**Chlamydomonas reinhardtii CHLRE_13g588100v5 – Peptidyl-prolyl cis-trans isomerase**

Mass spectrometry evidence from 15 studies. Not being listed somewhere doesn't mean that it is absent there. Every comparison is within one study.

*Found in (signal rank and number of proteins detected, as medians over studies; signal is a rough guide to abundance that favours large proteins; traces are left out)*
* cultured cells  no. 690 of 2600 (12 studies, middle half 590 to 760)

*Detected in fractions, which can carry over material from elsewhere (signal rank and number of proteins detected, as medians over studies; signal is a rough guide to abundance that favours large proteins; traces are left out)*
* cultured cells, thylakoid membranes  no. 260 of 1300 (1 study)
* cultured cells, thylakoids  no. 520 of 2200 (1 study)
* cultured cells, membranes  no. 530 of 1800 (1 study)